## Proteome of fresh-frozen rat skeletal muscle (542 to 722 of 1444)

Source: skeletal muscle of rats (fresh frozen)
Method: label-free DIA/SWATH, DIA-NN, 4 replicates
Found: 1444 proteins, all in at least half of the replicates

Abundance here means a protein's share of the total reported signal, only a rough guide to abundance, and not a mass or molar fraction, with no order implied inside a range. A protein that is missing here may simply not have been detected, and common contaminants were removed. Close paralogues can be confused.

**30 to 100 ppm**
Actin-related protein 2 (Actr2); GTP:AMP phosphotransferase AK3, mitochondrial (Ak3); Aldo-keto reductase family 1 member A1 (Akr1a1); Aldo-keto reductase family 1 member C15 (Akr1c15); Ankyrin-3 (Ank3); Acidic leucine-rich nuclear phosphoprotein 32 family member A (Anp32a); Annexin A4 (Anxa4); Apolipoprotein A-IV (Apoa4); Apolipoprotein E (Apoe); Aquaporin-1 (Aqp1); ADP-ribosylation factor-like protein 8B (Arl8b); Outer mitochondrial transmembrane helix translocase (Atad1); Copper transport protein ATOX1 (Atox1); Methylglutaconyl-CoA hydratase, mitochondrial (Auh); 2-oxoisovalerate dehydrogenase subunit beta, mitochondrial (Bckdhb).
Class E basic helix-loop-helix protein 40 (Bhlhe40); Bleomycin hydrolase (Blmh); Protein bassoon (Bsn); Voltage-dependent L-type calcium channel subunit alpha-1S (Cacna1s); Calcium/calmodulin-dependent protein kinase type II subunit alpha (Camk2a); Calcium/calmodulin-dependent protein kinase type II subunit gamma (Camk2g); Cullin-associated NEDD8-dissociated protein 2 (Cand2); Calnexin (Canx); T-complex protein 1 subunit beta (Cct2); T-complex protein 1 subunit gamma (Cct3); T-complex protein 1 subunit delta (Cct4); T-complex protein 1 subunit epsilon (Cct5); Hsp90 co-chaperone Cdc37 (Cdc37); CCHC-type zinc finger nucleic acid binding protein (Cnbp); Catechol O-methyltransferase (Comt).
COP9 signalosome complex subunit 4 (Cops4); NADPH-dependent 3-demethoxyubiquinone 3-hydroxylase, mitochondrial (Coq7); Mast cell carboxypeptidase A (Cpa3); Cysteine-rich protein 2 (Crip2); Crk-like protein (Crkl); Cysteine and glycine-rich protein 3 (Csrp3); Cystatin-B (Cstb); Cytochrome b5 (Cyb5a); DNA damage-binding protein 1 (Ddb1); Probable ATP-dependent RNA helicase DDX4 (Ddx4); Protein diaphanous homolog 1 (Diaph1); H/ACA ribonucleoprotein complex subunit DKC1 (Dkc1); Dihydropyrimidinase-related protein 2 (Dpysl2); Destrin (Dstn); Cytoplasmic dynein 1 heavy chain 1 (Dync1h1).
Cytoplasmic dynein 1 intermediate chain 2 (Dync1i2); Dynein light chain 1, cytoplasmic (Dynll1/Dynll2); Dynein light chain 2, cytoplasmic (Dynll2); Dynein light chain roadblock-type 1 (Dynlrb1); EH domain-containing protein 1 (Ehd1); Eukaryotic translation initiation factor 2 subunit 3, Y-linked (Eif2s3y/Eif2s3); Eukaryotic translation initiation factor 4H (Eif4h); Elongin-C (Eloc); Fatty acid-binding protein 5 (Fabp5); Oxaloacetate tautomerase FAHD1, mitochondrial (Fahd1); Fructose-1,6-bisphosphatase isozyme 2 (Fbp2); Fibrinogen beta chain (Fgb); Fibrinogen gamma chain (Fgg); Mitochondrial fission 1 protein (Fis1); Vitamin D-binding protein (Gc).
Guanine deaminase (Gda); Rab GDP dissociation inhibitor alpha (Gdi1); Elongation factor G, mitochondrial (Gfm1); Beta-galactosidase-1-like protein 3 (Glb1l3); Guanine nucleotide-binding protein G(I)/G(S)/G(T) subunit beta-1 (Gnb1); Glutamate receptor 2 (Gria2); Glutathione reductase (Gsr); Glutathione S-transferase alpha-3 (Gsta3); Hexokinase-2 (Hk2); Heterogeneous nuclear ribonucleoprotein D0 (Hnrnpd); Heterogeneous nuclear ribonucleoprotein D-like (Hnrnpdl); Heterogeneous nuclear ribonucleoprotein H2 (Hnrnph2); Hypoxanthine-guanine phosphoribosyltransferase (Hprt1); Endoplasmin (Hsp90b1); Inositol monophosphatase 1 (Impa1).
Inosine triphosphate pyrophosphatase (Itpa); Kinase D-interacting substrate of 220 kDa (Kidins220); Kelch-like protein 10 (Klhl10); Importin subunit beta-1 (Kpnb1); Glutathione S-transferase LANCL1 (Lancl1); Cytosol aminopeptidase (Lap3); Mitochondrial proton/calcium exchanger protein (Letm1); Lamin-B1 (Lmnb1); Lon protease homolog, mitochondrial (Lonp1); Dolichyl-diphosphooligosaccharide--protein glycosyltransferase subunit MAGT1 (Magt1); Dual specificity mitogen-activated protein kinase kinase 2 (Map2k2/Map2k1); Mitogen-activated protein kinase 12 (Mapk12); Microtubule-associated protein tau (Mapt); Methylcrotonoyl-CoA carboxylase subunit alpha, mitochondrial (Mccc1); Methylcrotonoyl-CoA carboxylase beta chain, mitochondrial (Mccc2).
NADP-dependent malic enzyme (Me1); Menin (Men1); Misshapen-like kinase 1 (Mink1); Mannose-6-phosphate isomerase (Mpi); Protein LYRIC (Mtdh); Myosin-binding protein H (Mybph); Unconventional myosin-Ic (Myo1c); Nucleosome assembly protein 1-like 4 (Nap1l4); NADH dehydrogenase [ubiquinone] 1 alpha subcomplex subunit 11 (Ndufa11); Nidogen-2 (Nid2); Non-POU domain-containing octamer-binding protein (Nono); Nucleophosmin (Npm1); OCIA domain-containing protein 1 (Ociad1); Ubiquitin thioesterase OTUB1 (Otub1); Proliferation-associated protein 2G4 (Pa2g4).
Polyadenylate-binding protein 1 (Pabpc1); Platelet-activating factor acetylhydrolase IB subunit alpha (Pafah1b1); Bifunctional phosphoribosylaminoimidazole carboxylase/phosphoribosylaminoimidazole succinocarboxamide synthetase (Paics); Poly [ADP-ribose] polymerase 1 (Parp1); Propionyl-CoA carboxylase beta chain, mitochondrial (Pccb); Protein disulfide-isomerase A6 (Pdia6); Prefoldin subunit 2 (Pfdn2); Phosphoglycerate mutase 1 (Pgam1); 6-phosphogluconate dehydrogenase, decarboxylating (Pgd); Phosphorylase b kinase gamma catalytic chain, skeletal muscle/heart isoform (Phkg1); cAMP-dependent protein kinase inhibitor alpha (Pkia); Peptidyl-prolyl cis-trans isomerase D (Ppid); Protein phosphatase 1B (Ppm1b); Serine/threonine-protein phosphatase PP1-alpha catalytic subunit (Ppp1ca/Ppp1cb/Ppp1cc); Protein phosphatase 1 regulatory subunit 1A (Ppp1r1a).
Serine/threonine-protein phosphatase 2A catalytic subunit alpha isoform (Ppp2ca); Serine/threonine-protein phosphatase 2A 65 kDa regulatory subunit A beta isoform (Ppp2r1b); Serine/threonine-protein kinase PRP4 homolog (Prp4k); Proteasome subunit alpha type-2 (Psma2); Proteasome subunit alpha type-4 (Psma4); Proteasome subunit beta type-2 (Psmb2); Proteasome subunit beta type-7 (Psmb7); 26S proteasome regulatory subunit 4 (Psmc1); Proteasome activator complex subunit 1 (Psme1); Parathymosin (Ptms); Ras-related protein Rab-15 (Rab15); Ras-related protein Rab-1A (Rab1A); Ras-related protein Rab-1B (Rab1b); Ras-related protein Rab-2A (Rab2a); Ras-related protein Rab-5A (Rab5a).
Ras-related protein Rab-7a (Rab7a); Ras-related protein Rap-1A (Rap1a/Rap1b); Receptor expression-enhancing protein 5 (Reep5); Myosin regulatory light chain RLC-A (Rlc-a/Myl12b); Regulator of microtubule dynamics protein 1 (Rmdn1); Large ribosomal subunit protein uL13 (Rpl13a); Large ribosomal subunit protein eL20 (Rpl18a); Large ribosomal subunit protein uL14 (Rpl23); Large ribosomal subunit protein uL3 (Rpl3); Large ribosomal subunit protein eL32 (Rpl32); Large ribosomal subunit protein eL34 (Rpl34); Large ribosomal subunit protein uL29 (Rpl35); Large ribosomal subunit protein eL33 (Rpl35a); Large ribosomal subunit protein eL42 (Rpl36a); Large ribosomal subunit protein eL38 (Rpl38).
Large ribosomal subunit protein uL2 (Rpl8); Small ribosomal subunit protein eS10 (Rps10); Small ribosomal subunit protein uS19 (Rps15); Small ribosomal subunit protein uS12 (Rps23); Small ribosomal subunit protein eS27-like (Rps27l/Rps27); Small ribosomal subunit protein uS4 (Rps9); RNA-splicing ligase RtcB homolog (Rtcb); Saccharopine dehydrogenase-like oxidoreductase (Sccpdh); SERPINE1 mRNA-binding protein 1 (Serbp1); Serpin H1 (Serpinh1); Spermatogenesis-associated protein 20 (Spata20); Striated muscle-specific serine/threonine-protein kinase (Speg); Spectrin alpha chain, non-erythrocytic 1 (Sptan1); Spectrin beta chain, non-erythrocytic 2 (Sptbn2); Starch-binding domain-containing protein 1 (Stbd1).
Serine/threonine-protein kinase 24 (Stk24); Synaptonemal complex protein 2 (Sycp2); Heterogeneous nuclear ribonucleoprotein Q (Syncrip); Transgelin (Tagln); Transaldolase (Taldo1); T-complex protein 1 subunit alpha (Tcp1); Very-long-chain enoyl-CoA reductase (Tecr); Thrombospondin-4 (Thbs4); Transketolase (Tkt); Thymosin beta-4 (Tmsb4x); Mitochondrial import receptor subunit TOM22 homolog (Tomm22); Tropomyosin alpha-4 chain (Tpm4); Nucleoprotein TPR (Tpr); Thioredoxin, mitochondrial (Txn2); Ubiquitin carboxyl-terminal hydrolase isozyme L3 (Uchl3).
Valine--tRNA ligase (Vars1).